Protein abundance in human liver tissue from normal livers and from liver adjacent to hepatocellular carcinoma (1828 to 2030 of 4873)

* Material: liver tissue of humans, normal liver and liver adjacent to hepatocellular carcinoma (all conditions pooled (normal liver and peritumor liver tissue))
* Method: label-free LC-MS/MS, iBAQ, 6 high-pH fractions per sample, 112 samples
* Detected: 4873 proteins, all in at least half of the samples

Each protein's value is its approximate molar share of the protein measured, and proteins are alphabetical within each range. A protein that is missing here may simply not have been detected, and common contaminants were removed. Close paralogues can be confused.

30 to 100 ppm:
* AIF1 [P55008]
* ANGPTL6 [Q8NI99]
* DCTN1 [Q14203]
* EIF3D [O15371]
* ITGB2 [P05107]
* NID1 [P14543]
* PRPSAP1 [Q14558]
* PRPSAP2 [O60256]
* SCAMP4 [Q969E2]
* STIP1 [P31948]

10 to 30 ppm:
* ABCB7 [O75027]
* ABCE1 [P61221]
* ACADL [P28330]
* ACOT9 [Q9Y305]
* ACOX3 [O15254]
* ACP1 [P24666]
* ACSF3 [Q4G176]
* ACSM1 [Q08AH1]
* AGPAT5 [Q9NUQ2]
* AHNAK [Q09666]
* ALPL [P05186]
* AMT [P48728]
* ANXA9 [O76027]
* AP1S1 [P61966]
* AP3B1 [O00203]
* APOM [O95445]
* ARSA [P15289]
* ASPG [Q86U10]
* ATG3 [Q9NT62]
* ATP2B4 [P23634]
* ATP6V1E1 [P36543]
* ATP6V1G1 [O75348]
* C1R [P00736]
* CAB39 [Q9Y376]
* CAPN2 [P17655]
* CAPN5 [O15484]
* CAVIN2 [O95810]
* CCDC90B [Q9GZT6]
* CD82 [P27701]
* CDS2 [O95674]
* CEPT1 [Q9Y6K0]
* CGN [Q9P2M7]
* CGNL1 [Q0VF96]
* CHMP4A [Q9BY43]
* CIAO1 [O76071]
* CLIC2 [O15247]
* CLUH [O75153]
* CNPY3 [Q9BT09]
* COMTD1 [Q86VU5]
* COPS2 [P61201]
* COPS4 [Q9BT78]
* COQ3 [Q9NZJ6]
* CPQ [Q9Y646]
* CRYM [Q14894]
* CSE1L [P55060]
* CTSG [P08311]
* CUTA [O60888]
* CXADR [P78310]
* CYFIP1 [Q7L576]
* CYRIB [Q9NUQ9]
* CZIB [Q9NWV4]
* DBNL [Q9UJU6]
* DDC [P20711]
* DDI2 [Q5TDH0]
* DDX5 [P17844]
* DDX6 [P26196]
* DERA [Q9Y315]
* DERL2 [Q9GZP9]
* DGLUCY [Q7Z3D6]
* DNAJC25 [Q9H1X3]
* DNAJC3 [Q13217]
* DPP4 [P27487]
* DPYD [Q12882]
* DUSP23 [Q9BVJ7]
* DYNLT3 [P51808]
* EEA1 [Q15075]
* EGFR [P00533]
* EHD4 [Q9H223]
* EIF4E [P06730]
* EIF4H [Q15056]
* ENOSF1 [Q7L5Y1]
* ENPEP [Q07075]
* ETF1 [P62495]
* EWSR1 [Q01844]
* G3BP1 [Q13283]
* GALNT2 [Q10471]
* GGCT [O75223]
* GIMAP1 [Q8WWP7]
* GLG1 [Q92896]
* GNE [Q9Y223]
* GSPT1 [P15170]
* GUSB [P08236]
* GYG2 [O15488]
* H1-10 [Q92522]
* H2AC6/H2AC25/H2AC4 [Q93077]
* HARS1 [P12081]
* HMGA1 [P17096]
* HMGB3 [O15347]
* HNRNPH2 [P55795]
* IGKV1-5 [P01602]
* IGLV3-21 [P80748]
* IPO5 [O00410]
* ISG15 [P05161]
* KPNA3 [O00505]
* LAMTOR1 [Q6IAA8]
* LAMTOR5 [O43504]
* LETMD1 [Q6P1Q0]
* LMAN2L [Q9H0V9]
* LPGAT1 [Q92604]
* LYN [P07948]
* MAN2A1 [Q16706]
* MAP2K2 [P36507]
* MAPRE1 [Q15691]
* ME2 [P23368]
* MFN2 [O95140]
* MGAT1 [P26572]
* MIX23 [Q4VC31]
* MOV10 [Q9HCE1]
* MPI [P34949]
* MRPL12 [P52815]
* MTAP [Q13126]
* MTPN [P58546]
* MYO1D [O94832]
* MYO6 [Q9UM54]
* NAP1L4 [Q99733]
* NECTIN2 [Q92692]
* NENF [Q9UMX5]
* NME3 [Q13232]
* NPTN [Q9Y639]
* NUDT21 [O43809]
* NUP62 [P37198]
* OLA1 [Q9NTK5]
* OSTF1 [Q92882]
* P4HA1 [P13674]
* PAIP1 [Q9H074]
* PALM3 [A6NDB9]
* PARP9 [Q8IXQ6]
* PCTP [Q9UKL6]
* PDCD4 [Q53EL6]
* PFKFB1 [P16118]
* PHKB [Q93100]
* PIK3AP1 [Q6ZUJ8]
* PKP2 [Q99959]
* PML [P29590]
* PMVK [Q15126]
* PRKAR1A [P10644]
* PRPF8 [Q6P2Q9]
* PRPS2 [P11908]
* PRTN3 [P24158]
* PSMB10 [P40306]
* PSMD10 [O75832]
* PTDSS1 [P48651]
* PTPRC [P08575]
* PTRHD1 [Q6GMV3]
* RBBP7 [Q16576]
* RBM14 [Q96PK6]
* RBM8A [Q9Y5S9]
* RMDN1 [Q96DB5]
* RMND1 [Q9NWS8]
* RNASE2 [P10153]
* RO60 [P10155]
* RPL26L1 [Q9UNX3]
* RPS21 [P63220]
* RUSF1 [Q96GQ5]
* RUVBL1 [Q9Y265]
* SEC23IP [Q9Y6Y8]
* SEC24B [O95487]
* SEC62 [Q99442]
* SEPSECS [Q9HD40]
* SERPIND1 [P05546]
* SF3A1 [Q15459]
* SF3B1 [O75533]
* SH3BGRL2 [Q9UJC5]
* SKIC8 [Q9GZS3]
* SLC30A7 [Q8NEW0]
* SLC43A1 [O75387]
* SLIRP [Q9GZT3]
* SNRNP200 [O75643]
* SNRNP70 [P08621]
* SNRPC [P09234]
* SNRPE [P62304]
* SOD3 [P08294]
* SPTA1 [P02549]
* SPTB [P11277]
* SRD5A2 [P31213]
* SSB [P05455]
* STX4 [Q12846]
* TBXAS1 [P24557]
* TIMM44 [O43615]
* TM9SF4 [Q92544]
* TMEM11 [P17152]
* TMEM214 [Q6NUQ4]
* TOM1 [O60784]
* TOR1AIP1 [Q5JTV8]
* TRIM28 [Q13263]
* TRPM3 [Q9HCF6]
* TSFM [P43897]
* TUBB2A [Q13885]
* TXNDC12 [O95881]
* TXNDC17 [Q9BRA2]
* UMPS [P11172]
* VAMP7 [P51809]
* VPS26B [Q4G0F5]